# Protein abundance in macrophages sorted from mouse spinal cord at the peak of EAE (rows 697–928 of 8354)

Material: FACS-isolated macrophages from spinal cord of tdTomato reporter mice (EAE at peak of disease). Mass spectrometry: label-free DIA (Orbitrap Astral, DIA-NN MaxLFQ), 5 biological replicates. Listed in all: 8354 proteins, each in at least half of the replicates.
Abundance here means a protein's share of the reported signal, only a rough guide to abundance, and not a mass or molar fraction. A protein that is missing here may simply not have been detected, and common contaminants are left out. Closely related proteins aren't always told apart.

Ebp 3-beta-hydroxysteroid-Delta(8),Delta(7)-isomerase [P70245]	200 ppm
Copg1 Coatomer subunit gamma-1 [Q9QZE5]	200 ppm
Naga Alpha-N-acetylgalactosaminidase [Q9QWR8]	200 ppm
Strap Serine-threonine kinase receptor-associated protein [Q9Z1Z2]	200 ppm
Tbcb Tubulin-folding cofactor B [Q9D1E6]	200 ppm
Psmb2 Proteasome subunit beta type-2 [Q9R1P3]	200 ppm
Gspt1 Eukaryotic peptide chain release factor GTP-binding subunit ERF3A [Q8R050]	200 ppm
Tmx3 Protein disulfide-isomerase TMX3 [Q8BXZ1]	200 ppm
Ssrp1 FACT complex subunit SSRP1 [Q08943]	200 ppm
Wars1 Tryptophan--tRNA ligase, cytoplasmic [P32921]	200 ppm
Hk1 Hexokinase-1 [P17710]	200 ppm
Mat2a S-adenosylmethionine synthase isoform type-2 [Q3THS6]	200 ppm
Myo5a Unconventional myosin-Va [Q99104]	200 ppm
Ehd1 EH domain-containing protein 1 [Q9WVK4]	200 ppm
Dhx15 ATP-dependent RNA helicase DHX15 [O35286]	200 ppm
Capn2 Calpain-2 catalytic subunit [O08529]	200 ppm
Eif2s3x Eukaryotic translation initiation factor 2 subunit 3, X-linked [Q9Z0N1]	200 ppm
Gnb2 Guanine nucleotide-binding protein G(I)/G(S)/G(T) subunit beta-2 [P62880]	200 ppm
Tmed5 Transmembrane emp24 domain-containing protein 5 [Q9CXE7]	200 ppm
Rpl32 Large ribosomal subunit protein eL32 [P62911]	200 ppm
Atp2a2 Sarcoplasmic/endoplasmic reticulum calcium ATPase 2 [O55143]	200 ppm
Snx1 Sorting nexin-1 [Q9WV80]	200 ppm
Rars1 Arginine--tRNA ligase, cytoplasmic [Q9D0I9]	200 ppm
Oxct1 Succinyl-CoA:3-ketoacid coenzyme A transferase 1, mitochondrial [Q9D0K2]	200 ppm
Eif4e Eukaryotic translation initiation factor 4E [P63073]	200 ppm
Phb1 Prohibitin 1 [P67778]	200 ppm
Lrp1 Prolow-density lipoprotein receptor-related protein 1 [Q91ZX7]	200 ppm
Eif3b Eukaryotic translation initiation factor 3 subunit B [Q8JZQ9]	200 ppm
Riox2 Ribosomal oxygenase 2 [Q8CD15]	200 ppm
Ssr3 Translocon-associated protein subunit gamma [Q9DCF9]	190 ppm
Man2a1 Alpha-mannosidase 2 [P27046]	190 ppm
Ddx39a ATP-dependent RNA helicase DDX39A [Q8VDW0]	190 ppm
Tpp1 Tripeptidyl-peptidase 1 [O89023]	190 ppm
Eprs1 Bifunctional glutamate/proline--tRNA ligase [Q8CGC7]	190 ppm
Cpne3 Copine-3 [Q8BT60]	190 ppm
U2af1 Splicing factor U2AF 35 kDa subunit [Q9D883]	190 ppm
Rpl29 Large ribosomal subunit protein eL29 [P47915]	190 ppm
Sin3a Paired amphipathic helix protein Sin3a [Q60520]	190 ppm
Trim28 Transcription intermediary factor 1-beta [Q62318]	190 ppm
Thada tRNA (32-2'-O)-methyltransferase regulator THADA [A8C756]	190 ppm
Ndufv1 NADH dehydrogenase [ubiquinone] flavoprotein 1, mitochondrial [Q91YT0]	190 ppm
Shmt2 Serine hydroxymethyltransferase, mitochondrial [Q9CZN7]	190 ppm
Psmd12 26S proteasome non-ATPase regulatory subunit 12 [Q9D8W5]	190 ppm
Rps29 Small ribosomal subunit protein uS14 [P62274]	190 ppm
Uqcrq Cytochrome b-c1 complex subunit 8 [Q9CQ69]	190 ppm
Rer1 Protein RER1 [Q9CQU3]	190 ppm
Mpo Myeloperoxidase [P11247]	190 ppm
Dnajb11 DnaJ homolog subfamily B member 11 [Q99KV1]	190 ppm
Txnl1 Thioredoxin-like protein 1 [Q8CDN6]	190 ppm
Blvrb Flavin reductase (NADPH) [Q923D2]	190 ppm
Snrnp70 U1 small nuclear ribonucleoprotein 70 kDa [Q62376]	190 ppm
Vapa Vesicle-associated membrane protein-associated protein A [Q9WV55]	190 ppm
Gm12250 Interferon-gamma-inducible GTPase 10 [Q0GUM3]	190 ppm
Rala Ras-related protein Ral-A [P63321]	190 ppm
Apoa1 Apolipoprotein A-I [Q00623]	190 ppm
Psmd3 26S proteasome non-ATPase regulatory subunit 3 [P14685]	190 ppm
Spcs2 Signal peptidase complex subunit 2 [Q9CYN2]	190 ppm
Gyg1 Glycogenin-1 [Q9R062]	190 ppm
Psma2 Proteasome subunit alpha type-2 [P49722]	190 ppm
Slc25a12 Electrogenic aspartate/glutamate antiporter SLC25A12, mitochondrial [Q8BH59]	190 ppm
C1qbp Complement component 1 Q subcomponent-binding protein, mitochondrial [O35658]	190 ppm
Slk STE20-like serine/threonine-protein kinase [O54988]	190 ppm
Hspe1 10 kDa heat shock protein, mitochondrial [Q64433]	190 ppm
Srrm1 Serine/arginine repetitive matrix protein 1 [Q52KI8]	180 ppm
Emb Embigin [P21995]	180 ppm
Spn Leukosialin [P15702]	180 ppm
Ube2v2 Ubiquitin-conjugating enzyme E2 variant 2 [Q9D2M8]	180 ppm
Isoc1 Isochorismatase domain-containing protein 1 [Q91V64]	180 ppm
Prep Prolyl endopeptidase [Q9QUR6]	180 ppm
Eif3h Eukaryotic translation initiation factor 3 subunit H [Q91WK2]	180 ppm
Snrnp200 U5 small nuclear ribonucleoprotein 200 kDa helicase [Q6P4T2]	180 ppm
Cyp4f3 Cytochrome P450 4F3 [Q99N16]	180 ppm
Psmd14 26S proteasome non-ATPase regulatory subunit 14 [O35593]	180 ppm
Actr1a Alpha-centractin [P61164]	180 ppm
Mpz Myelin protein P0 [P27573]	180 ppm
Vamp2 Vesicle-associated membrane protein 2 [P63044]	180 ppm
Rab2b Ras-related protein Rab-2B [P59279]	180 ppm
Uap1l1 UDP-N-acetylhexosamine pyrophosphorylase-like protein 1 [Q3TW96]	180 ppm
Eif3l Eukaryotic translation initiation factor 3 subunit L [Q8QZY1]	180 ppm
Srrt Serrate RNA effector molecule homolog [Q99MR6]	180 ppm
Dock2 Dedicator of cytokinesis protein 2 [Q8C3J5]	180 ppm
Ptpa Serine/threonine-protein phosphatase 2A activator [P58389]	180 ppm
Snap23 Synaptosomal-associated protein 23 [O09044]	180 ppm
Ube2d3 Ubiquitin-conjugating enzyme E2 D3 [P61079]	180 ppm
Inpp5d Phosphatidylinositol 3,4,5-trisphosphate 5-phosphatase 1 [Q9ES52]	180 ppm
Anxa11 Annexin A11 [P97384]	180 ppm
Ehd4 EH domain-containing protein 4 [Q9EQP2]	180 ppm
Afg2a ATPase family gene 2 protein homolog A [Q3UMC0]	180 ppm
C1qb Complement C1q subcomponent subunit B [P14106]	180 ppm
Pdhb Pyruvate dehydrogenase E1 component subunit beta, mitochondrial [Q9D051]	180 ppm
Washc4 WASH complex subunit 4 [Q3UMB9]	180 ppm
Rp2 Protein XRP2 [Q9EPK2]	180 ppm
Eif3g Eukaryotic translation initiation factor 3 subunit G [Q9Z1D1]	180 ppm
Apbb1ip Amyloid beta A4 precursor protein-binding family B member 1-interacting protein [Q8R5A3]	180 ppm
Alyref THO complex subunit 4 [O08583]	180 ppm
Tpt1 Translationally-controlled tumor protein [P63028]	180 ppm
Rab6a Ras-related protein Rab-6A [P35279]	180 ppm
Ckap4 Cytoskeleton-associated protein 4 [Q8BMK4]	180 ppm
Cacybp Calcyclin-binding protein [Q9CXW3]	180 ppm
Xpo1 Exportin-1 [Q6P5F9]	180 ppm
Hars1 Histidine--tRNA ligase, cytoplasmic [Q61035]	180 ppm
Elmo1 Engulfment and cell motility protein 1 [Q8BPU7]	180 ppm
Ybx1 Y-box-binding protein 1 [P62960]	180 ppm
Vasp Vasodilator-stimulated phosphoprotein [P70460]	170 ppm
Atp6v1c1 V-type proton ATPase subunit C 1 [Q9Z1G3]	170 ppm
Copz1 Coatomer subunit zeta-1 [P61924]	170 ppm
Numa1 Nuclear mitotic apparatus protein 1 [E9Q7G0]	170 ppm
Hint1 Adenosine 5'-monophosphoramidase HINT1 [P70349]	170 ppm
Supt16h FACT complex subunit SPT16 [Q920B9]	170 ppm
Cand1 Cullin-associated NEDD8-dissociated protein 1 [Q6ZQ38]	170 ppm
Ranbp1 Ran-specific GTPase-activating protein [P34022]	170 ppm
Map2k2 Dual specificity mitogen-activated protein kinase kinase 2 [Q63932]	170 ppm
Nutf2 Nuclear transport factor 2 [P61971]	170 ppm
Pdha1 Pyruvate dehydrogenase E1 component subunit alpha, somatic form, mitochondrial [P35486]	170 ppm
Atrx Transcriptional regulator ATRX [Q61687]	170 ppm
Csk Tyrosine-protein kinase CSK [P41241]	170 ppm
Capn1 Calpain-1 catalytic subunit [O35350]	170 ppm
Bri3bp BRI3-binding protein [Q8BXV2]	170 ppm
Rpl36a Large ribosomal subunit protein eL42 [P83882]	170 ppm
Gbp5 Guanylate-binding protein 5 [Q8CFB4]	170 ppm
Sun2 SUN domain-containing protein 2 [Q8BJS4]	170 ppm
Lmnb2 Lamin-B2 [P21619]	170 ppm
Rbm3 RNA-binding protein 3 [O89086]	170 ppm
Gmip GEM-interacting protein [Q6PGG2]	170 ppm
Rps28 Small ribosomal subunit protein eS28 [P62858]	170 ppm
Abracl Costars family protein ABRACL [Q4KML4]	170 ppm
Ctbp2 C-terminal-binding protein 2 [P56546]	170 ppm
Sec31a Protein transport protein Sec31A [Q3UPL0]	170 ppm
Iigp1 Interferon-inducible GTPase 1 [Q9QZ85]	170 ppm
Cyc1 Cytochrome c1, heme protein, mitochondrial [Q9D0M3]	170 ppm
Sumo2 Small ubiquitin-related modifier 2 [P61957]	170 ppm
Cmpk1 UMP-CMP kinase [Q9DBP5]	170 ppm
Ahsa1 Activator of 90 kDa heat shock protein ATPase homolog 1 [Q8BK64]	170 ppm
Uso1 General vesicular transport factor p115 [Q9Z1Z0]	170 ppm
Padi2 Protein-arginine deiminase type-2 [Q08642]	170 ppm
Prkacb cAMP-dependent protein kinase catalytic subunit beta [P68181]	170 ppm
Fgr Tyrosine-protein kinase Fgr [P14234]	170 ppm
Bax Apoptosis regulator BAX [Q07813]	170 ppm
Atp5pd ATP synthase peripheral stalk subunit d, mitochondrial [Q9DCX2]	170 ppm
Psmd6 26S proteasome non-ATPase regulatory subunit 6 [Q99JI4]	160 ppm
Got1 Aspartate aminotransferase, cytoplasmic [P05201]	160 ppm
Eftud2 116 kDa U5 small nuclear ribonucleoprotein component [O08810]	160 ppm
Sqor Sulfide:quinone oxidoreductase, mitochondrial [Q9R112]	160 ppm
Prmt1 Protein arginine N-methyltransferase 1 [Q9JIF0]	160 ppm
Ctsg Cathepsin G [P28293]	160 ppm
Park7 Parkinson disease protein 7 homolog [Q99LX0]	160 ppm
Pcyt1a Choline-phosphate cytidylyltransferase A [P49586]	160 ppm
Mif Macrophage migration inhibitory factor [P34884]	160 ppm
Atp6v1e1 V-type proton ATPase subunit E 1 [P50518]	160 ppm
Prpf8 Pre-mRNA-processing-splicing factor 8 [Q99PV0]	160 ppm
Mtpn Myotrophin [P62774]	160 ppm
Rab21 Ras-related protein Rab-21 [P35282]	160 ppm
Oas1a 2'-5'-oligoadenylate synthase 1A [P11928]	160 ppm
Qdpr Dihydropteridine reductase [Q8BVI4]	160 ppm
Eif3e Eukaryotic translation initiation factor 3 subunit E [P60229]	160 ppm
Ddx17 Probable ATP-dependent RNA helicase DDX17 [Q501J6]	160 ppm
Rnf213 E3 ubiquitin-protein ligase RNF213 [E9Q555]	160 ppm
Ddx3x ATP-dependent RNA helicase DDX3X [Q62167]	160 ppm
Ap1m1 AP-1 complex subunit mu-1 [P35585]	160 ppm
Abr Active breakpoint cluster region-related protein [Q5SSL4]	160 ppm
Usp5 Ubiquitin carboxyl-terminal hydrolase 5 [P56399]	160 ppm
Nudc Nuclear migration protein nudC [O35685]	160 ppm
Atp5mg ATP synthase F(0) complex subunit g, mitochondrial [Q9CPQ8]	160 ppm
Glod4 Glyoxalase domain-containing protein 4 [Q9CPV4]	160 ppm
Flii Protein flightless-1 homolog [Q9JJ28]	160 ppm
Mybbp1a Myb-binding protein 1A [Q7TPV4]	160 ppm
Atp5f1e ATP synthase F(1) complex subunit epsilon, mitochondrial [P56382]	160 ppm
Prps1 Ribose-phosphate pyrophosphokinase 1 [Q9D7G0]	160 ppm
Sdcbp Syntenin-1 [O08992]	160 ppm
Gfus GDP-L-fucose synthase [P23591]	160 ppm
Synj1 Synaptojanin-1 [Q8CHC4]	160 ppm
Psmd1 26S proteasome non-ATPase regulatory subunit 1 [Q3TXS7]	160 ppm
Mlec Malectin [Q6ZQI3]	160 ppm
Psmc1 26S proteasome regulatory subunit 4 [P62192]	160 ppm
Sec22b Vesicle-trafficking protein SEC22b [O08547]	160 ppm
Gbp7 Guanylate-binding protein 7 [Q91Z40]	160 ppm
P2rx4 P2X purinoceptor 4 [Q9JJX6]	160 ppm
Cd47 Leukocyte surface antigen CD47 [Q61735]	160 ppm
Lap3 Cytosol aminopeptidase [Q9CPY7]	160 ppm
Itgb1 Integrin beta-1 [P09055]	160 ppm
Cpne1 Copine-1 [Q8C166]	160 ppm
Huwe1 E3 ubiquitin-protein ligase HUWE1 [Q7TMY8]	160 ppm
Saa3 Serum amyloid A-3 protein [P04918]	160 ppm
Uba2 SUMO-activating enzyme subunit 2 [Q9Z1F9]	160 ppm
Erp44 Endoplasmic reticulum resident protein 44 [Q9D1Q6]	160 ppm
Eif3d Eukaryotic translation initiation factor 3 subunit D [O70194]	160 ppm
Sucla2 Succinate--CoA ligase [ADP-forming] subunit beta, mitochondrial [Q9Z2I9]	160 ppm
Atp2a3 Sarcoplasmic/endoplasmic reticulum calcium ATPase 3 [Q64518]	160 ppm
Eif2s2 Eukaryotic translation initiation factor 2 subunit 2 [Q99L45]	160 ppm
Idh3g Isocitrate dehydrogenase [NAD] subunit gamma 1, mitochondrial [P70404]	160 ppm
Hnrnpll Heterogeneous nuclear ribonucleoprotein L-like [Q921F4]	160 ppm
Rab39a Ras-related protein Rab-39A [Q8BHD0]	160 ppm
Rnps1 RNA-binding protein with serine-rich domain 1 [Q99M28]	160 ppm
Ddx6 Probable ATP-dependent RNA helicase DDX6 [P54823]	160 ppm
Uqcr10 Cytochrome b-c1 complex subunit 9 [Q8R1I1]	160 ppm
Dhrs4 Dehydrogenase/reductase SDR family member 4 [Q99LB2]	160 ppm
Acot7 Cytosolic acyl coenzyme A thioester hydrolase [Q91V12]	160 ppm
Mtarc2 Mitochondrial amidoxime reducing component 2 [Q922Q1]	150 ppm
Eef1b Elongation factor 1-beta [O70251]	150 ppm
Casp1 Caspase-1 [P29452]	150 ppm
Atp5mk ATP synthase F(0) complex subunit k, mitochondrial [Q78IK2]	150 ppm
Gna13 Guanine nucleotide-binding protein subunit alpha-13 [P27601]	150 ppm
Gpd2 Glycerol-3-phosphate dehydrogenase, mitochondrial [Q64521]	150 ppm
Dync1i2 Cytoplasmic dynein 1 intermediate chain 2 [O88487]	150 ppm
Bub3 Mitotic checkpoint protein BUB3 [Q9WVA3]	150 ppm
Rbmxl1 RNA binding motif protein, X-linked-like-1 [Q91VM5]	150 ppm
Adprh ADP-ribosylhydrolase ARH1 [P54923]	150 ppm
Rps21 Small ribosomal subunit protein eS21 [Q9CQR2]	150 ppm
Itgal Integrin alpha-L [P24063]	150 ppm
Arhgef1 Rho guanine nucleotide exchange factor 1 [Q61210]	150 ppm
Dpp3 Dipeptidyl peptidase 3 [Q99KK7]	150 ppm
Rps15 Small ribosomal subunit protein uS19 [P62843]	150 ppm
Atp6v1h V-type proton ATPase subunit H [Q8BVE3]	150 ppm
Dhrs1 Dehydrogenase/reductase SDR family member 1 [Q99L04]	150 ppm
Tcf4 Transcription factor 4 [Q60722]	150 ppm
Clec7a C-type lectin domain family 7 member A [Q6QLQ4]	150 ppm
Atp6v0c V-type proton ATPase 16 kDa proteolipid subunit c [P63082]	150 ppm
Prpf40a Pre-mRNA-processing factor 40 homolog A [Q9R1C7]	150 ppm
Myadm Myeloid-associated differentiation marker [O35682]	150 ppm
Stom Stomatin [P54116]	150 ppm
Bzw1 eIF5-mimic protein 2 [Q9CQC6]	150 ppm
S100a10 Protein S100-A10 [P08207]	150 ppm
Nans N-acetylneuraminate-9-phosphate synthase [Q99J77]	150 ppm
Ctps2 CTP synthase 2 [P70303]	150 ppm
Tpd52 Tumor protein D52 [Q62393]	150 ppm
Apex1 DNA repair nuclease/redox regulator APEX1 [P28352]	150 ppm
Acin1 Apoptotic chromatin condensation inducer in the nucleus [Q9JIX8]	150 ppm
Arhgap45 Rho GTPase-activating protein 45 [Q3TBD2]	150 ppm
Apobr Apolipoprotein B receptor [Q8VBT6]	150 ppm
Vps26a Vacuolar protein sorting-associated protein 26A [P40336]	150 ppm
Pak2 Serine/threonine-protein kinase PAK 2 [Q8CIN4]	150 ppm
Etfb Electron transfer flavoprotein subunit beta [Q9DCW4]	150 ppm